# Staphylococcus aureus SAOUHSC_01604 (VOC domain-containing protein)

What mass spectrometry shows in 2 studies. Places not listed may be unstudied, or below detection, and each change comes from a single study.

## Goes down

- Staphylococcus aureus NCTC 8325 cells grown in B medium | sorafenib-resistant isolate (3rd) vs wild type | 1.5x (n=4)
- Staphylococcus aureus USA300 JE2 strains grown in Mueller-Hinton broth | monensin-resistant mutant 2 vs susceptible parent strain | 1.7x (n=2)
- Staphylococcus aureus USA300 JE2 strains grown in Mueller-Hinton broth | monensin-resistant mutant 3 vs susceptible parent strain | 1.5x (n=2)
- Staphylococcus aureus USA300 JE2 strains grown in Mueller-Hinton broth | monensin-resistant mutant 4 vs susceptible parent strain | 1.8x (n=2)